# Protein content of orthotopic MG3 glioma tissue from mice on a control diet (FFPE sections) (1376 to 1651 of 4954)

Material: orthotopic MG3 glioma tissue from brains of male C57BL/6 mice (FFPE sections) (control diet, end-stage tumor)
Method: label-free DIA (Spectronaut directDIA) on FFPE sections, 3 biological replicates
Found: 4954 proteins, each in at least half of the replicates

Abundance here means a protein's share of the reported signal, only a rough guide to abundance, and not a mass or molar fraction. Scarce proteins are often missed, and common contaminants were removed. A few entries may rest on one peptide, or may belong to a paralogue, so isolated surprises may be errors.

Pfkl, ATP-dependent 6-phosphofructokinase, liver type [P12382]; 0.012%
Anxa4, Annexin A4 [P97429]; 0.012%
Lin7a, Protein lin-7 homolog A [Q8JZS0]; 0.012%
Lyz2, Lysozyme C-2 [P08905]; 0.012%
Atp6v1e1, V-type proton ATPase subunit E 1 [P50518]; 0.012%
Ivd, Isovaleryl-CoA dehydrogenase, mitochondrial [Q9JHI5]; 0.012%
Tmed9, Transmembrane emp24 domain-containing protein 9 [Q99KF1]; 0.012%
Bak1, Bcl-2 homologous antagonist/killer [O08734]; 0.012%
Psmb9, Proteasome subunit beta type-9 [P28076]; 0.012%
Dhfr, Dihydrofolate reductase [P00375]; 0.012%
Ap1m1, AP-1 complex subunit mu-1 [P35585]; 0.012%
Eif4g2, Eukaryotic translation initiation factor 4 gamma 2 [Q62448]; 0.012%
Alcam, CD166 antigen [Q61490]; 0.012%
Rbbp7, Histone-binding protein RBBP7 [Q60973]; 0.012%
Gar1, H/ACA ribonucleoprotein complex subunit 1 [Q9CY66]; 0.012%
Fxr2, RNA-binding protein FXR2 [Q9WVR4]; 0.012%
Ehd1, EH domain-containing protein 1 [Q9WVK4]; 0.012%
Cdk4, Cyclin-dependent kinase 4 [P30285]; 0.012%
Pycr3, Pyrroline-5-carboxylate reductase 3 [Q9DCC4]; 0.012%
Ilk, Scaffold protein ILK [O55222]; 0.012%
Tap2, Antigen peptide transporter 2 [P36371]; 0.012%
Eif2b5, Translation initiation factor eIF2B subunit epsilon [Q8CHW4]; 0.012%
Enah, Protein enabled homolog [Q03173]; 0.012%
Sardh, Sarcosine dehydrogenase, mitochondrial [Q99LB7]; 0.012%
Mtch1, Mitochondrial carrier homolog 1 [Q791T5]; 0.012%
Plcb1, 1-phosphatidylinositol 4,5-bisphosphate phosphodiesterase beta-1 [Q9Z1B3]; 0.012%
Slc2a1, Solute carrier family 2, facilitated glucose transporter member 1 [P17809]; 0.012%
Tom1l2, TOM1-like protein 2 [Q5SRX1]; 0.012%
L1cam, Neural cell adhesion molecule L1 [P11627]; 0.012%
Eif3m, Eukaryotic translation initiation factor 3 subunit M [Q99JX4]; 0.012%
Col2a1, Collagen alpha-1(II) chain [P28481]; 0.012%
Lrpprc, Leucine-rich PPR motif-containing protein, mitochondrial [Q6PB66]; 0.012%
Dpysl4, Dihydropyrimidinase-related protein 4 [O35098]; 0.012%
Rras, Ras-related protein R-Ras [P10833]; 0.012%
Nasp, Nuclear autoantigenic sperm protein [Q99MD9]; 0.012%
Tubg1, Tubulin gamma-1 chain [P83887]; 0.012%
C3, Complement C3 [P01027]; 0.012%
Tomm34, Mitochondrial import receptor subunit TOM34 [Q9CYG7]; 0.012%
Nav3, Neuron navigator 3 [Q80TN7]; 0.012%
Ssrp1, FACT complex subunit SSRP1 [Q08943]; 0.012%
Gnai3, Guanine nucleotide-binding protein G(i) subunit alpha-3 [Q9DC51]; 0.012%
Trps1, Zinc finger transcription factor Trps1 [Q925H1]; 0.012%
Aprt, Adenine phosphoribosyltransferase [P08030]; 0.012%
Necap2, Adaptin ear-binding coat-associated protein 2 [Q9D1J1]; 0.012%
Slc12a5, Solute carrier family 12 member 5 [Q91V14]; 0.012%
Lamc1, Laminin subunit gamma-1 [P02468]; 0.012%
Arl6ip5, PRA1 family protein 3 [Q8R5J9]; 0.012%
Sec14l4, SEC14-like protein 4 [Q8R0F9]; 0.012%
Oxsr1, Serine/threonine-protein kinase OSR1 [Q6P9R2]; 0.012%
Spon1, Spondin-1 [Q8VCC9]; 0.012%
Nmral1, NmrA-like family domain-containing protein 1 [Q8K2T1]; 0.012%
Serpina3n, Serine protease inhibitor A3N [Q91WP6]; 0.012%
Rap2b, Ras-related protein Rap-2b [P61226]; 0.012%
Pnpla8, Calcium-independent phospholipase A2-gamma [Q8K1N1]; 0.012%
Prpf8, Pre-mRNA-processing-splicing factor 8 [Q99PV0]; 0.012%
Nlgn3, Neuroligin-3 [Q8BYM5]; 0.012%
Pcsk1n, ProSAAS [Q9QXV0]; 0.012%
Eci2, Enoyl-CoA delta isomerase 2 [Q9WUR2]; 0.012%
Crtap, Cartilage-associated protein [Q9CYD3]; 0.012%
Baiap2, BAR/IMD domain-containing adapter protein 2 [Q8BKX1]; 0.012%
Ctnnb1, Catenin beta-1 [Q02248]; 0.012%
Pdcd6, Programmed cell death protein 6 [P12815]; 0.012%
Mtpn, Myotrophin [P62774]; 0.012%
Tcea1, Transcription elongation factor A protein 1 [P10711]; 0.012%
Letm1, Mitochondrial proton/calcium exchanger protein [Q9Z2I0]; 0.012%
Homer1, Homer protein homolog 1 [Q9Z2Y3]; 0.012%
Abi2, Abl interactor 2 [P62484]; 0.012%
Ndufa8, NADH dehydrogenase [ubiquinone] 1 alpha subcomplex subunit 8 [Q9DCJ5]; 0.012%
Glg1, Golgi apparatus protein 1 [Q61543]; 0.012%
Mrpl12, Large ribosomal subunit protein bL12m [Q9DB15]; 0.012%
Kras, GTPase KRas [P32883]; 0.012%
Pde1a, Dual specificity calcium/calmodulin-dependent 3',5'-cyclic nucleotide phosphodiesterase 1A [Q61481]; 0.012%
Nploc4, Nuclear protein localization protein 4 homolog [P60670]; 0.012%
Pcyox1, Prenylcysteine oxidase 1 [Q9CQF9]; 0.012%
Sh3bgrl, Adapter Sh3bgrl [Q9JJU8]; 0.012%
Eps15l1, Epidermal growth factor receptor substrate 15-like 1 [Q60902]; 0.012%
Cadm3, Cell adhesion molecule 3 [Q99N28]; 0.012%
Atad3a, ATPase family AAA domain-containing protein 3A [Q925I1]; 0.012%
Uchl3, Ubiquitin carboxyl-terminal hydrolase isozyme L3 [Q9JKB1]; 0.012%
Ywhah, 14-3-3 protein eta [P68510]; 0.012%
Col4a2, Collagen alpha-2(IV) chain [P08122]; 0.012%
Snx27, Sorting nexin-27 [Q3UHD6]; 0.012%
Xpo1, Exportin-1 [Q6P5F9]; 0.012%
Crebrf, CREB3 regulatory factor [Q8CDG5]; 0.012%
Ddx19a, ATP-dependent RNA helicase DDX19A [Q61655]; 0.012%
Cttn, Src substrate cortactin [Q60598]; 0.012%
Camkv, CaM kinase-like vesicle-associated protein [Q3UHL1]; 0.012%
Bpnt1, 3'(2'),5'-bisphosphate nucleotidase 1 [Q9Z0S1]; 0.012%
Mthfd1l, Monofunctional C1-tetrahydrofolate synthase, mitochondrial [Q3V3R1]; 0.012%
Zmpste24, CAAX prenyl protease 1 homolog [Q80W54]; 0.012%
Bloc1s2, Biogenesis of lysosome-related organelles complex 1 subunit 2 [Q9CWG9]; 0.011%
Nipsnap2, Protein NipSnap homolog 2 [O55126]; 0.011%
Thrap3, Thyroid hormone receptor-associated protein 3 [Q569Z6]; 0.011%
Pdhx, Pyruvate dehydrogenase protein X component, mitochondrial [Q8BKZ9]; 0.011%
Clint1, Clathrin interactor 1 [Q99KN9]; 0.011%
Camk1, Calcium/calmodulin-dependent protein kinase type 1 [Q91YS8]; 0.011%
Kpna3, Importin subunit alpha-4 [O35344]; 0.011%
Serpina3k, Serine protease inhibitor A3K [P07759]; 0.011%
Crip2, Cysteine-rich protein 2 [Q9DCT8]; 0.011%
Srp14, Signal recognition particle 14 kDa protein [P16254]; 0.011%
Epn1, Epsin-1 [Q80VP1]; 0.011%
Selenoh, Selenoprotein H [Q3UQA7]; 0.011%
Phldb1, Pleckstrin homology-like domain family B member 1 [Q6PDH0]; 0.011%
S100a4, Protein S100-A4 [P07091]; 0.011%
Pdlim4, PDZ and LIM domain protein 4 [P70271]; 0.011%
Gpt2, Alanine aminotransferase 2 [Q8BGT5]; 0.011%
Celf1, CUGBP Elav-like family member 1 [P28659]; 0.011%
Ppt1, Palmitoyl-protein thioesterase 1 [O88531]; 0.011%
Cd68, Macrosialin [P31996]; 0.011%
Supt16h, FACT complex subunit SPT16 [Q920B9]; 0.011%
Rbm8a, RNA-binding protein 8A [Q9CWZ3]; 0.011%
Dtymk, Thymidylate kinase [P97930]; 0.011%
Prrt2, Proline-rich transmembrane protein 2 [E9PUL5]; 0.011%
Syngr1, Synaptogyrin-1 [O55100]; 0.011%
Osbp, Oxysterol-binding protein 1 [Q3B7Z2]; 0.011%
Abhd12, Lysophosphatidylserine lipase ABHD12 [Q99LR1]; 0.011%
Ptpn6, Tyrosine-protein phosphatase non-receptor type 6 [P29351]; 0.011%
Gpx4, Phospholipid hydroperoxide glutathione peroxidase GPX4 [O70325]; 0.011%
Htra2, Serine protease HTRA2, mitochondrial [Q9JIY5]; 0.011%
Prkacb, cAMP-dependent protein kinase catalytic subunit beta [P68181]; 0.011%
Oxr1, Oxidation resistance protein 1 [Q4KMM3]; 0.011%
Lamtor4, Ragulator complex protein LAMTOR4 [Q8CF66]; 0.011%
Itgav, Integrin alpha-V [P43406]; 0.011%
Fabp3, Fatty acid-binding protein, heart [P11404]; 0.011%
Gorasp2, Golgi reassembly-stacking protein 2 [Q99JX3]; 0.011%
Actr1a, Alpha-centractin [P61164]; 0.011%
Commd3, COMM domain-containing protein 3 [Q63829]; 0.011%
Gclc, Glutamate--cysteine ligase catalytic subunit [P97494]; 0.011%
Arl1, ADP-ribosylation factor-like protein 1 [P61211]; 0.011%
Farsa, Phenylalanine--tRNA ligase alpha subunit [Q8C0C7]; 0.011%
Uap1l1, UDP-N-acetylhexosamine pyrophosphorylase-like protein 1 [Q3TW96]; 0.011%
Gprin1, G protein-regulated inducer of neurite outgrowth 1 [Q3UNH4]; 0.011%
Cnbp, CCHC-type zinc finger nucleic acid binding protein [P53996]; 0.011%
Capns1, Calpain small subunit 1 [O88456]; 0.011%
Sumo2, Small ubiquitin-related modifier 2 [P61957]; 0.011%
Timm8a2/Timm8a1, Putative mitochondrial import inner membrane translocase subunit Tim8 A-B [Q4FZG7]; 0.011%
Pcmt1, Protein-L-isoaspartate(D-aspartate) O-methyltransferase [P23506]; 0.011%
Tra2a, Transformer-2 protein homolog alpha [Q6PFR5]; 0.011%
Tkfc, Triokinase/FMN cyclase [Q8VC30]; 0.011%
Galns, N-acetylgalactosamine-6-sulfatase [Q571E4]; 0.011%
Cbx5, Chromobox protein homolog 5 [Q61686]; 0.011%
Abhd14b, Putative protein-lysine deacylase ABHD14B [Q8VCR7]; 0.011%
Bcl7c/Bcl7b/Bcl7a, B-cell CLL/lymphoma 7 protein family member C [O08664]; 0.011%
Dnaja3, DnaJ homolog subfamily A member 3, mitochondrial [Q99M87]; 0.011%
Arfgap1, ADP-ribosylation factor GTPase-activating protein 1 [Q9EPJ9]; 0.011%
Sart3, Spliceosome associated factor 3, U4/U6 recycling protein [Q9JLI8]; 0.011%
Snap91, Clathrin coat assembly protein AP180 [Q61548]; 0.011%
Wdr77, Methylosome protein WDR77 [Q99J09]; 0.011%
Timm13, Mitochondrial import inner membrane translocase subunit Tim13 [P62075]; 0.011%
Gns, N-acetylglucosamine-6-sulfatase [Q8BFR4]; 0.011%
Plch2, 1-phosphatidylinositol 4,5-bisphosphate phosphodiesterase eta-2 [A2AP18]; 0.011%
Trappc5, Trafficking protein particle complex subunit 5 [Q9CQA1]; 0.011%
Eif4e, Eukaryotic translation initiation factor 4E [P63073]; 0.011%
Ctnnd1, Catenin delta-1 [P30999]; 0.011%
Napb, Beta-soluble NSF attachment protein [P28663]; 0.011%
B2m, Beta-2-microglobulin [P01887]; 0.011%
Sacm1l, Phosphatidylinositol-3-phosphatase SAC1 [Q9EP69]; 0.011%
Tsn, Translin [Q62348]; 0.011%
Rhob, Rho-related GTP-binding protein RhoB [P62746]; 0.011%
Dtd1, D-aminoacyl-tRNA deacylase 1 [Q9DD18]; 0.011%
Snx2, Sorting nexin-2 [Q9CWK8]; 0.011%
Strap, Serine-threonine kinase receptor-associated protein [Q9Z1Z2]; 0.011%
Hpcal1, Hippocalcin-like protein 1 [P62748]; 0.011%
Plbd2, Putative phospholipase B-like 2 [Q3TCN2]; 0.011%
Mydgf, Myeloid-derived growth factor [Q9CPT4]; 0.011%
Rap2c, Ras-related protein Rap-2c [Q8BU31]; 0.011%
Tbce, Tubulin-specific chaperone E [Q8CIV8]; 0.011%
Rab4b, Ras-related protein Rab-4B [Q91ZR1]; 0.011%
Praf2, PRA1 family protein 2 [Q9JIG8]; 0.011%
Uba2, SUMO-activating enzyme subunit 2 [Q9Z1F9]; 0.011%
Ntrk2, BDNF/NT-3 growth factors receptor [P15209]; 0.011%
Hibch, 3-hydroxyisobutyryl-CoA hydrolase, mitochondrial [Q8QZS1]; 0.011%
Rab1b, Ras-related protein Rab-1B [Q9D1G1]; 0.011%
Gsk3b, Glycogen synthase kinase-3 beta [Q9WV60]; 0.011%
Rab3c, Ras-related protein Rab-3C [P62823]; 0.011%
Chd4, Chromodomain-helicase-DNA-binding protein 4 [Q6PDQ2]; 0.011%
Slc6a1, Sodium- and chloride-dependent GABA transporter 1 [P31648]; 0.011%
Paip1, Polyadenylate-binding protein-interacting protein 1 [Q8VE62]; 0.011%
Arhgef33, Rho guanine nucleotide exchange factor 33 [Q8BW86]; 0.01%
Emc1, ER membrane protein complex subunit 1 [Q8C7X2]; 0.01%
Lancl1, Glutathione S-transferase LANCL1 [O89112]; 0.01%
Tpp2, Tripeptidyl-peptidase 2 [Q64514]; 0.01%
Smc1a, Structural maintenance of chromosomes protein 1A [Q9CU62]; 0.01%
Pcolce, Procollagen C-endopeptidase enhancer 1 [Q61398]; 0.01%
Ncstn, Nicastrin [P57716]; 0.01%
Vps29, Vacuolar protein sorting-associated protein 29 [Q9QZ88]; 0.01%
Tmx2, Thioredoxin-related transmembrane protein 2 [Q9D710]; 0.01%
Farp1, FERM, ARHGEF and pleckstrin domain-containing protein 1 [F8VPU2]; 0.01%
P4ha1, Prolyl 4-hydroxylase subunit alpha-1 [Q60715]; 0.01%
Maoa, Amine oxidase [flavin-containing] A [Q64133]; 0.01%
Acnat1, Acyl-coenzyme A amino acid N-acyltransferase 1 [A2AKK5]; 0.01%
C1qc, Complement C1q subcomponent subunit C [Q02105]; 0.01%
Aldh4a1, Delta-1-pyrroline-5-carboxylate dehydrogenase, mitochondrial [Q8CHT0]; 0.01%
Adprh, ADP-ribosylhydrolase ARH1 [P54923]; 0.01%
Fdps, Farnesyl pyrophosphate synthase [Q920E5]; 0.01%
Syn2, Synapsin-2 [Q64332]; 0.01%
Vat1l, Synaptic vesicle membrane protein VAT-1 homolog-like [Q80TB8]; 0.01%
Actn2, Alpha-actinin-2 [Q9JI91]; 0.01%
Acot13, Acyl-coenzyme A thioesterase 13 [Q9CQR4]; 0.01%
Shisa4, Protein shisa-4 [Q8CA71]; 0.01%
Creld1, Protein disulfide isomerase Creld1 [Q91XD7]; 0.01%
Sec11c, Signal peptidase complex catalytic subunit SEC11C [Q9D8V7]; 0.01%
Wars1, Tryptophan--tRNA ligase, cytoplasmic [P32921]; 0.01%
Atl1, Atlastin-1 [Q8BH66]; 0.01%
Sh3glb2, Endophilin-B2 [Q8R3V5]; 0.01%
Tbcb, Tubulin-folding cofactor B [Q9D1E6]; 0.01%
Cops5, COP9 signalosome complex subunit 5 [O35864]; 0.01%
Pfdn6, Prefoldin subunit 6 [Q03958]; 0.01%
Slc30a3, Probable proton-coupled zinc antiporter SLC30A3 [P97441]; 0.01%
Rwdd1, RWD domain-containing protein 1 [Q9CQK7]; 0.01%
Celf2, CUGBP Elav-like family member 2 [Q9Z0H4]; 0.01%
Fbn1, Fibrillin-1 [Q61554]; 0.01%
Cpd, Carboxypeptidase D [O89001]; 0.01%
Tmem11, Transmembrane protein 11, mitochondrial [Q8BK08]; 0.01%
Bcat2, Branched-chain-amino-acid aminotransferase, mitochondrial [O35855]; 0.01%
Tmed2, Transmembrane emp24 domain-containing protein 2 [Q9R0Q3]; 0.01%
Strn4, Striatin-4 [P58404]; 0.01%
Nceh1, Neutral cholesterol ester hydrolase 1 [Q8BLF1]; 0.01%
Tgfbi, Transforming growth factor-beta-induced protein ig-h3 [P82198]; 0.01%
Impdh2, Inosine-5'-monophosphate dehydrogenase 2 [P24547]; 0.01%
Dclk1, Serine/threonine-protein kinase DCLK1 [Q9JLM8]; 0.01%
Cpt2, Carnitine O-palmitoyltransferase 2, mitochondrial [P52825]; 0.01%
Rgn, Regucalcin [Q64374]; 0.01%
Slc4a4, Electrogenic sodium bicarbonate cotransporter 1 [O88343]; 0.01%
Rap2a, Ras-related protein Rap-2a [Q80ZJ1]; 0.01%
Fbxo16, F-box only protein 16 [Q9QZM9]; 0.01%
Dynll1, Dynein light chain 1, cytoplasmic [P63168]; 0.01%
Col15a1, Collagen alpha-1(XV) chain [O35206]; 0.01%
Ddx42, ATP-dependent RNA helicase DDX42 [Q810A7]; 0.0099%
Kbtbd11, Kelch repeat and BTB domain-containing protein 11 [Q8BNW9]; 0.0099%
Twf2, Twinfilin-2 [Q9Z0P5]; 0.0099%
Col1a1, Collagen alpha-1(I) chain [P11087]; 0.0099%
H2-Aa, H-2 class II histocompatibility antigen, A-B alpha chain [P14434]; 0.0099%
Prpf4, U4/U6 small nuclear ribonucleoprotein Prp4 [Q9DAW6]; 0.0099%
Qars1, Glutamine--tRNA ligase [Q8BML9]; 0.0099%
Ykt6, Synaptobrevin homolog YKT6 [Q9CQW1]; 0.0099%
Mpc1, Mitochondrial pyruvate carrier 1 [P63030]; 0.0099%
Fhl1, Four and a half LIM domains protein 1 [P97447]; 0.0099%
Dpyd, Dihydropyrimidine dehydrogenase [NADP(+)] [Q8CHR6]; 0.0099%
Kif5b, Kinesin-1 heavy chain [Q61768]; 0.0099%
Ccdc124, Coiled-coil domain-containing protein 124 [Q9D8X2]; 0.0098%
Gls, Glutaminase kidney isoform, mitochondrial [D3Z7P3]; 0.0098%
Fkbp10, Peptidyl-prolyl cis-trans isomerase FKBP10 [Q61576]; 0.0098%
Sec23a, Protein transport protein Sec23A [Q01405]; 0.0098%
Dlg3, Disks large homolog 3 [P70175]; 0.0098%
Trio, Triple functional domain protein [Q0KL02]; 0.0098%
Mcm2, DNA replication licensing factor MCM2 [P97310]; 0.0098%
Arl8b, ADP-ribosylation factor-like protein 8B [Q9CQW2]; 0.0098%
Nt5e, 5'-nucleotidase [Q61503]; 0.0098%
Cdc5l, Cell division cycle 5-like protein [Q6A068]; 0.0098%
Aak1, AP2-associated protein kinase 1 [Q3UHJ0]; 0.0098%
Bzw2, eIF5-mimic protein 1 [Q91VK1]; 0.0098%
Elp1, Elongator complex protein 1 [Q7TT37]; 0.0098%
Cdk5, Cyclin-dependent kinase 5 [P49615]; 0.0098%
Cuta, Protein CutA [Q9CQ89]; 0.0097%
Dlg2, Disks large homolog 2 [Q91XM9]; 0.0097%
Snrpb2, U2 small nuclear ribonucleoprotein B'' [Q9CQI7]; 0.0097%
Srrm2, Serine/arginine repetitive matrix protein 2 [Q8BTI8]; 0.0097%
Mtco1, Cytochrome c oxidase subunit 1 [P00397]; 0.0097%
Jam3, Junctional adhesion molecule C [Q9D8B7]; 0.0097%
Atp6v1g3, V-type proton ATPase subunit G 3 [Q8BMC1]; 0.0097%
Ipo4, Importin-4 [Q8VI75]; 0.0097%
Gsto1, Glutathione S-transferase omega-1 [O09131]; 0.0097%
Ddx46, Probable ATP-dependent RNA helicase DDX46 [Q569Z5]; 0.0097%
Etfdh, Electron transfer flavoprotein-ubiquinone oxidoreductase, mitochondrial [Q921G7]; 0.0097%
Icam1, Intercellular adhesion molecule 1 [P13597]; 0.0097%
H2-Eb1, H-2 class II histocompatibility antigen, E-S beta chain [P04231]; 0.0097%
Hnrnpll, Heterogeneous nuclear ribonucleoprotein L-like [Q921F4]; 0.0097%
Dnm2, Dynamin-2 [P39054]; 0.0096%
Trmt112, Multifunctional methyltransferase subunit TRM112-like protein [Q9DCG9]; 0.0096%
Ca1, Carbonic anhydrase 1 [P13634]; 0.0096%
Crk, Adapter molecule crk [Q64010]; 0.0096%
Tcerg1, Transcription elongation regulator 1 [Q8CGF7]; 0.0096%
Cthrc1, Collagen triple helix repeat-containing protein 1 [Q9D1D6]; 0.0096%
Chchd2, Coiled-coil-helix-coiled-coil-helix domain-containing protein 2 [Q9D1L0]; 0.0096%
Sirpa, Tyrosine-protein phosphatase non-receptor type substrate 1 [P97797]; 0.0096%